PF3D7_1346400, VPS13 domain-containing protein, putative in Plasmodium falciparum [C0H5H6]

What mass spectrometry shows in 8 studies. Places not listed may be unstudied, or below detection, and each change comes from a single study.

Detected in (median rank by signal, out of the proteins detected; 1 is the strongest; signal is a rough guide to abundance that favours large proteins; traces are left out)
* gametocytes; no. 1100 of 4300 (1 study)
* cultured cells; no. 1300 of 3800 (2 studies, 830 to 1700)
* asexual blood stage (Plasmodium falciparum with Homo sapiens); no. 1900 of 5900 (1 study)
* stage V gametocytes; no. 1200 of 2300 (1 study)
* cultured cells (Plasmodium falciparum with Homo sapiens); no. 1600 of 2500 (1 study)

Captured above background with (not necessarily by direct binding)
* rapalog-induced miniTurbo recruitment to PfVAP vs no rapalog, in streptavidin pull-downs from Plasmodium falciparum 3D7 blood-stage parasites expressing 2xFKBP-PfVAP and FRB-miniTurbo: 2.1-fold (n=3)
* rapalog-induced miniTurbo recruitment to PfVPS13L1 vs no rapalog, in streptavidin pull-downs from Plasmodium falciparum 3D7 blood-stage parasites expressing 2xFKBP-tagged PfVPS13L1 and FRB-miniTurbo: 2.5-fold (n=4)
* PhIL1-BirA-GFP with biotin vs wild-type 3D7 with biotin, in streptavidin pull-downs from Plasmodium falciparum PfPhIL1-BirA-GFP blood-stage parasites vs streptavidin pull-downs from Plasmodium falciparum 3D7 blood-stage parasites: 9.3-fold (n=2)
* PhIL1-BirA-GFP with biotin vs wild-type 3D7 with biotin, in streptavidin pull-downs from Plasmodium falciparum PfPhIL1-BirA-GFP blood-stage parasites, biotinylated peptide eluate vs streptavidin pull-downs from Plasmodium falciparum 3D7 blood-stage parasites, biotinylated peptide eluate: 7.9-fold (n=2)
* PfSAMS-GFP-BirA pull-down vs wild-type NF54 control pull-down, in streptavidin pull-downs from schizont-stage Plasmodium falciparum NF54 parasites cultured in human erythrocytes: quantified only in PfSAMS BioID (n=3)